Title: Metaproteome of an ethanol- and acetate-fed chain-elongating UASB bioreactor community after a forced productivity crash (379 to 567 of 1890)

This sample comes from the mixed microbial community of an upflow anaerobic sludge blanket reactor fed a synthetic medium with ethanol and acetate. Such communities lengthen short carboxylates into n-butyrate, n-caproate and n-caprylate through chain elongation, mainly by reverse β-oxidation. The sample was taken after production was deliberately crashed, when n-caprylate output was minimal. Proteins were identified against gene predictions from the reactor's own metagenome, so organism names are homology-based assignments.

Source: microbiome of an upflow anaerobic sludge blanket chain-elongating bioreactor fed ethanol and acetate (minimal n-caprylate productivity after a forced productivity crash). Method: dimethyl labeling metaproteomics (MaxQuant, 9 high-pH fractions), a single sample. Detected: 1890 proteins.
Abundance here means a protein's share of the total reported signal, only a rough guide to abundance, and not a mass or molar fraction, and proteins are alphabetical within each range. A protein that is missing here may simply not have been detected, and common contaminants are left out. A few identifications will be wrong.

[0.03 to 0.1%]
• AFAEDCOF_07700 (Chaperone protein DnaK - Unknown)
• BALNKIIK_06994 (Pyruvate carboxylase - Oscillibacter)
• BKBEAHCH_00428 (N5-carboxyaminoimidazole ribonucleotide mutase - Clostridiales bacterium)
• BLCCOBKB_02493 (hypothetical protein - Clostridium kluyveri)
• BLCCOBKB_04224 (Aspartate-semialdehyde dehydrogenase 2 - Clostridium kluyveri)
• BLCCOBKB_04225 (4-hydroxy-tetrahydrodipicolinate synthase - Clostridium kluyveri)
• BMANEDBH_01150 (Reverse rubrerythrin-1 - Unknown)
• FBMCFOHI_00565 (hypothetical protein - Methanobacterium congolense)
• FBMCFOHI_00731 (50S ribosomal protein L1 - Methanobacterium congolense)
• FBMCFOHI_00877 (Elongation factor G - Methanobacterium congolense)
• FBMCFOHI_01538 (hypothetical protein - Methanobacterium congolense)
• FBMCFOHI_01871 (hypothetical protein - Methanobacterium)
• FBMCFOHI_02805 (Desulfoferrodoxin - Methanobacterium congolense)
• IFANIBPA_01338 (Acryloyl-CoA reductase electron transfer subunit beta - Oscillibacter ruminantium)
• IFBLFBGO_03040 (Cinnamate reductase - Unknown)
• IFBLFBGO_08923 (UDP-glucose 6-dehydrogenase - Ruminococcaceae)
• JIBEDEBP_02197 (50S ribosomal protein L7/L12 - Tissierellaceae)
• KAMHCGAJ_02880 (hypothetical protein - Unknown)
• LFLGAOMM_07688 (Protein translocase subunit SecA - Clostridiales bacterium NK3B98)
• LFLGAOMM_07694 (Chorismate synthase - Clostridiales bacterium NK3B98)
• LFLGAOMM_07937 (Lactoylglutathione lyase - Unknown)
• LFLGAOMM_08218 (DNA-directed RNA polymerase subunit beta - Clostridiales bacterium NK3B98)
• LFLGAOMM_09073 (Polyribonucleotide nucleotidyltransferase - Clostridiales bacterium)
• LFLGAOMM_09085 (3-oxoacyl-[acyl-carrier-protein] reductase FabG - Clostridiales bacterium)
• LGFCCBFH_00041 (30S ribosomal protein S13 - Methanobacterium congolense)
• MIOKOMPF_04357 (30S ribosomal protein S16 - Clostridium kluyveri)
• PCICCDGE_01074 (Pyruvate:ferredoxin oxidoreductase - Clostridium sp. JN-9)
• PCICCDGE_01525 (Glycine reductase complex component B subunit gamma - Clostridiales)
• PCICCDGE_04309 (50S ribosomal protein L19 - Clostridium sp. JN-9)
• PCICCDGE_05641 (Acetyl-CoA acetyltransferase - Unknown)

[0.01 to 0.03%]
• AFAEDCOF_03685 (hypothetical protein - Clostridiales)
• AFAEDCOF_05913 (Chemotaxis protein CheY - Clostridium sp. JN-9)
• AFAEDCOF_06357 (30S ribosomal protein S16 - Desnuesiella massiliensis)
• AFAEDCOF_12148 (Protein RecA - Methanobacterium congolense)
• AFEONCJP_00267 (Chaperone protein DnaK - unclassified Clostridium)
• AJLMCLJA_02247 (Adenylylsulfate reductase subunit beta - Desulfovibrio)
• BKBEAHCH_00702 (Rubrerythrin - Lachnospiraceae)
• BKBEAHCH_00776 (50S ribosomal protein L13 - Clostridiales bacterium)
• BLCCOBKB_02127 (Ketol-acid reductoisomerase (NAD(+)) - Clostridium kluyveri)
• BLCCOBKB_02148 (hypothetical protein - Clostridium kluyveri)
• BLCCOBKB_03969 (Reverse rubrerythrin-1 - Clostridium kluyveri)
• BMANEDBH_00264 (Putative septation protein SpoVG - Caloramator quimbayensis)
• BMANEDBH_00358 (Pyrrolidone-carboxylate peptidase - Unknown)
• BMANEDBH_00784 (Putative pyridoxal phosphate-dependent acyltransferase - Unknown)
• BMANEDBH_01842 (Thioredoxin - Unknown)
• BMANEDBH_01899 (hypothetical protein - Unknown)
• CGNLGMEB_00369 (hypothetical protein - Methanobacterium congolense)
• CGNLGMEB_01189 (Phosphoenolpyruvate synthase - Methanobacterium congolense)
• CGNLGMEB_01244 (V-type proton ATPase subunit E - Methanobacterium congolense)
• CGNLGMEB_01475 (Pyridoxal 5-phosphate synthase subunit PdxS - Methanobacterium congolense)
• CGNLGMEB_01749 (hypothetical protein - Methanobacterium congolense)
• CGNLGMEB_01755 (50S ribosomal protein L6 - Methanobacterium congolense)
• CGNLGMEB_01770 (hypothetical protein - Methanobacterium congolense)
• DHFDADEP_00782 (NADP-reducing hydrogenase subunit HndD - Oscillibacter)
• DHFDADEP_00783 (NADPH-Fe(3+) oxidoreductase subunit beta - Clostridiales)
• DKENKKIK_00017 (3-oxoacyl-[acyl-carrier-protein] reductase FabG - Clostridiales bacterium)
• DKENKKIK_00030 (1,4-dihydroxy-2-naphthoyl-CoA hydrolase - Clostridiales bacterium)
• DKENKKIK_00141 (Single-stranded DNA-binding protein - Clostridiales bacterium)
• DKENKKIK_00322 (50S ribosomal protein L30 - Clostridiales bacterium)
• DKENKKIK_00333 (DNA-directed RNA polymerase subunit alpha - Clostridiales bacterium)
• DKENKKIK_00405 (O-acetyl-L-homoserine sulfhydrylase - Clostridiales bacterium)
• DKENKKIK_00412 (Small, acid-soluble spore protein C2 - Clostridiales bacterium)
• EDLHGOAP_00017 (hypothetical protein - Methanobacterium paludis)
• ENPLCKIN_00120 (hypothetical protein - Acetobacter)
• ENPLCKIN_00921 (Superoxide dismutase)
• ENPLCKIN_01524 (Peptidyl-prolyl cis-trans isomerase B - Unknown)
• EOEMFCMO_01559 (D-ornithine 4,5-aminomutase subunit alpha - Tissierellaceae)
• EOEMFCMO_01825 (Oligopeptide-binding protein OppA - Sporanaerobacter sp. PP17-6a)
• FBMCFOHI_00662 (Proteasome subunit alpha - Methanobacterium congolense)
• FBMCFOHI_00667 (hypothetical protein - Methanobacterium congolense)
• FBMCFOHI_00760 (hypothetical protein - Methanobacterium congolense)
• FBMCFOHI_00875 (30S ribosomal protein S10 - Methanobacterium)
• FBMCFOHI_00881 (hypothetical protein - Methanobacterium congolense)
• FBMCFOHI_00893 (Triosephosphate isomerase - Methanobacterium congolense)
• FBMCFOHI_01006 (5-hydroxybenzimidazole synthase - Methanobacterium congolense)
• FBMCFOHI_01102 (Orotidine 5-phosphate decarboxylase - Methanobacterium congolense)
• FBMCFOHI_01223 (Reverse rubrerythrin-2 - Methanobacterium congolense)
• FBMCFOHI_01376 (hypothetical protein - Methanobacterium congolense)
• FBMCFOHI_01414 (hypothetical protein - Methanobacterium congolense)
• FBMCFOHI_01507 (hypothetical protein - Methanobacterium congolense)
• FBMCFOHI_01540 (NAD(P)H-quinone oxidoreductase subunit I, chloroplastic - Methanobacterium congolense)
• FBMCFOHI_01747 (hypothetical protein - Methanobacterium congolense)
• FBMCFOHI_01862 (hypothetical protein - Methanobacterium congolense)
• FBMCFOHI_01867 (hypothetical protein - Methanobacterium congolense)
• FBMCFOHI_02779 (hypothetical protein - Methanobacterium congolense)
• GDIDEDAG_00187 (Putative aldehyde dehydrogenase AldA - Marasmitruncus massiliensis)
• GIECBLKB_00783 (Aldehyde oxidoreductase - Desulfovibrio)
• GIECBLKB_02477 (10 kDa chaperonin 1 - Desulfovibrio legallii)
• GPCMENHO_00122 (2-iminobutanoate/2-iminopropanoate deaminase - Clostridium)
• IDFIJOGM_02269 (hypothetical protein - Clostridium sp. KNHs216)
• IELELBAD_04584 (putative protein - Intestinimonas timonensis)
• IFANIBPA_01408 (hypothetical protein - Oscillibacter ruminantium)
• IFANIBPA_04854 (Thioredoxin - Oscillospiraceae)
• IFANIBPA_04897 (HPr-like protein Crh - Oscillibacter sp. CAG:155)
• IFANIBPA_05578 (Reverse rubrerythrin-1 - Negativicutes)
• IFANIBPA_05669 (hypothetical protein - Oscillibacter)
• IFBLFBGO_08107 (Inorganic pyrophosphatase - Clostridiales bacterium)
• IFBLFBGO_08160 (Protein GrpE - Clostridiales bacterium)
• IFBLFBGO_08192 (hypothetical protein - Clostridiales bacterium)
• IFBLFBGO_08325 (hypothetical protein - Clostridiales bacterium)
• IFBLFBGO_08358 (DegV domain-containing protein - Clostridiales bacterium)
• IFBLFBGO_08440 (NAD(P)H-quinone oxidoreductase subunit I, chloroplastic - Clostridiales bacterium)
• IFBLFBGO_08445 (hypothetical protein - Clostridiales bacterium)
• IFBLFBGO_08509 (Chaperone protein DnaK - Clostridiales bacterium)
• IFBLFBGO_08735 (hypothetical protein - Unknown)
• ILIDABPK_02555 (10 kDa chaperonin - Unknown)
• ILIDABPK_02611 (50S ribosomal protein L30 - Unknown)
• IPPCPOAB_01157 (Glyceraldehyde-3-phosphate dehydrogenase A - Marasmitruncus massiliensis)
• JIBEDEBP_02121 (Small, acid-soluble spore protein beta - Tissierellaceae)
• JIJBAPEB_00343 (Deoxyribose-phosphate aldolase - Unknown)
• JIJBAPEB_00974 (50S ribosomal protein L7/L12 - Unknown)
• KAMHCGAJ_00502 (Purine-binding protein - Unknown)
• KAMHCGAJ_00949 (hypothetical protein - Unknown)
• KAMHCGAJ_01557 (Membrane lipoprotein TmpC - Unknown)
• KAMHCGAJ_01717 (60 kDa chaperonin - Sphaerochaeta globosa)
• KAMHCGAJ_01814 (hypothetical protein - Unknown)
• KDODCLLP_01520 (Formate--tetrahydrofolate ligase - Oscillibacter valericigenes)
• KDODCLLP_01643 (Acetyl-CoA acetyltransferase - Oscillibacter valericigenes)
• KDODCLLP_02619 (Dihydroorotate dehydrogenase B (NAD(+)), electron transfer subunit - Unknown)
• KDODCLLP_03713 (Acryloyl-CoA reductase electron transfer subunit gamma - Oscillibacter valericigenes)
• LFLGAOMM_03057 (Acyl-CoA dehydrogenase, short-chain specific - Clostridia bacterium)
• LFLGAOMM_07565 (Reverse rubrerythrin-1 - Oscillibacter valericigenes)
• LFLGAOMM_07691 (Phosphoribosylformylglycinamidine synthase - Clostridiales bacterium NK3B98)
• LFLGAOMM_07702 (hypothetical protein - Oscillibacter sp. 1-3)
• LFLGAOMM_07941 (hypothetical protein - Olsenella)
• LFLGAOMM_07993 (4-hydroxy-tetrahydrodipicolinate synthase - Papillibacter cinnamivorans)
• LFLGAOMM_08001 (Iron-sulfur cluster assembly scaffold protein IscU - Firmicutes bacterium CAG:103)
• LFLGAOMM_08231 (Glutathione-binding protein GsiB - Intestinimonas massiliensis)
• LFLGAOMM_08236 (30S ribosomal protein S12 - Clostridiales bacterium NK3B98)
• LFLGAOMM_08246 (hypothetical protein - Unknown)
• LFLGAOMM_08666 (18 kDa heat shock protein - Clostridiales bacterium)
• LFLGAOMM_08675 (Argininosuccinate synthase - Clostridiales bacterium)
• LFLGAOMM_08757 (3-phenylpropionate/cinnamic acid dioxygenase ferredoxin--NAD(+) reductase component - Clostridiales bacterium)
• LFLGAOMM_08761 (1-deoxy-D-xylulose-5-phosphate synthase - Unknown)
• LFLGAOMM_08769 (50S ribosomal protein L17 - Clostridiales bacterium)
• LFLGAOMM_08773 (30S ribosomal protein S13 - Clostridiales bacterium)
• LFLGAOMM_08791 (50S ribosomal protein L29 - Clostridiales bacterium)
• LFLGAOMM_08793 (hypothetical protein - Clostridiales bacterium)
• LFLGAOMM_08835 (Uridine kinase - Clostridiales bacterium)
• LFLGAOMM_08904 (Ribosome-binding factor A - Clostridiales bacterium)
• LFLGAOMM_09064 (Branched-chain-amino-acid aminotransferase 2 - Clostridiales bacterium)
• LFLGAOMM_10368 (30S ribosomal protein S8 - Intestinimonas timonensis)
• LGFCCBFH_00059 (hypothetical protein - Methanobacterium congolense)
• LGFCCBFH_00069 (50S ribosomal protein L2 - Methanobacterium congolense)
• LNGFPPGJ_00641 (Cold shock protein CspA - Tissierellaceae)
• MIOKOMPF_01503 (High molecular weight rubredoxin - Clostridium kluyveri)
• MIOKOMPF_02519 (50S ribosomal protein L31 - Clostridium kluyveri)
• MIOKOMPF_03024 (30S ribosomal protein S19 - Clostridium kluyveri)
• MIOKOMPF_03033 (50S ribosomal protein L6 - Clostridium kluyveri)
• MIOKOMPF_03064 (Thioredoxin - Clostridium kluyveri)
• MIOKOMPF_04174 (Elongation factor P - Clostridium kluyveri NBRC 12016)
• MIOKOMPF_04361 (50S ribosomal protein L19 - Clostridium kluyveri NBRC 12016)
• NIAEOJFJ_01811 (Chaperone protein DnaK - Oscillibacter)
• NIAEOJFJ_02455 (30S ribosomal protein S8 - Firmicutes)
• NIAEOJFJ_02692 (30S ribosomal protein S7 - Oscillibacter)
• NKMFDIJA_01480 (Flagellin - unclassified Dehalobacter)
• OKPNLINN_00990 (Acetyl-CoA acetyltransferase - uncultured Clostridiales bacterium)
• PAGFIMGN_00386 (2-methylcitrate dehydratase 2 - Unknown)
• PAGFIMGN_01980 (10 kDa chaperonin 1 - Unknown)
• PAGFIMGN_02158 (Aconitate hydratase A - Unknown)
• PAGFIMGN_02399 (DNA-binding protein HRL53 - Unknown)
• PAGFIMGN_02596 (hypothetical protein - Unknown)
• PAGFIMGN_02607 (30S ribosomal protein S19 - Unknown)
• PCICCDGE_00303 (Cold shock protein CspA - Clostridium kluyveri)
• PCICCDGE_00422 (Caffeyl-CoA reductase-Etf complex subunit CarD - Clostridium)
• PCICCDGE_00651 (hypothetical protein - Clostridiales incertae sedis)
• PCICCDGE_00901 (hypothetical protein - Desulfosporosinus orientis)
• PCICCDGE_01149 (Formate hydrogenlyase subunit 5 - Desnuesiella massiliensis)
• PCICCDGE_01178 (Cell cycle protein GpsB - Clostridium)
• PCICCDGE_01846 (50S ribosomal protein L5 - Clostridium)
• PCICCDGE_01860 (30S ribosomal protein S7 - Clostridium)
• PCICCDGE_01868 (50S ribosomal protein L11 - Clostridium)
• PCICCDGE_02240 (Single-stranded DNA-binding protein A - unclassified Clostridium)
• PCICCDGE_02554 (hypothetical protein - Fonticella tunisiensis)
• PCICCDGE_02721 (PqqA peptide cyclase - Clostridium sp. DMHC 10)
• PCICCDGE_03289 (ATP-dependent Clp protease proteolytic subunit - Clostridiales)
• PCICCDGE_03564 (Single-stranded DNA-binding protein - Clostridiales)
• PCICCDGE_03617 (Glutamine synthetase - Clostridiales)
• PCICCDGE_03979 (hypothetical protein - Clostridium)
• PCICCDGE_04324 (hypothetical protein - Paenibacillaceae)
• PCICCDGE_04490 (Desulfoferrodoxin - Clostridium carboxidivorans)
• PCICCDGE_04671 (hypothetical protein - Clostridium homopropionicum)
• PCICCDGE_06808 (hypothetical protein - Haloimpatiens)
• PCICCDGE_06908 (30S ribosomal protein S5 - Clostridium lundense)
• PCICCDGE_08256 (Hydroxypyruvate reductase - Desnuesiella massiliensis)
• PCICCDGE_09173 (Thiosulfate reductase electron transfer subunit PhsB - Pelotomaculum)
• PDNOGKOG_00170 (hypothetical protein - Unknown)
• PDNOGKOG_00438 (ATP synthase subunit alpha - Eggerthellaceae)
• PKCPOGDP_00454 (putative spore protein YtfJ - Oscillibacter ruminantium)